Chlamydomonas reinhardtii TAL1 Transaldolase

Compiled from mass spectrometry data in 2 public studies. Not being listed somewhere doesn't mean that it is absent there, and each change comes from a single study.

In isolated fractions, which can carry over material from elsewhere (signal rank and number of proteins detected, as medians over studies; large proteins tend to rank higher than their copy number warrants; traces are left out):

* cultured cells, thylakoid membranes [no. 260 of 1300 (1 study)]

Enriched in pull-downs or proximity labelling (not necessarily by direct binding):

* HA-tagged uL5 pull-down (chloramphenicol) vs untagged control pull-down [anti-HA pull-downs from Chlamydomonas reinhardtii cells]: 6.5x (n=3)
* HA-tagged uS3 pull-down (chloramphenicol) vs wild-type untagged control pull-down [anti-HA pull-downs from Chlamydomonas reinhardtii cells]: 9.1x (n=3)